# Chlorocebus sabaeus SRSF3 (Serine and arginine rich splicing factor 3) [A0A0D9RD33]

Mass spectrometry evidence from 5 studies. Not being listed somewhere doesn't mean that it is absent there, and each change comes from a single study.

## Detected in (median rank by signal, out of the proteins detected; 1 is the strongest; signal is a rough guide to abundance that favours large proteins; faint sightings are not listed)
COS-7 cells [#400 of 7900 (1 study)]
Vero E6 cells (Chlorocebus sabaeus with Severe acute respiratory syndrome coronavirus 2) [#840 of 4300 (4 studies, 400 to 2400)]
Vero E6 cells [#1500 of 5100 (2 studies, 260 to 2800)]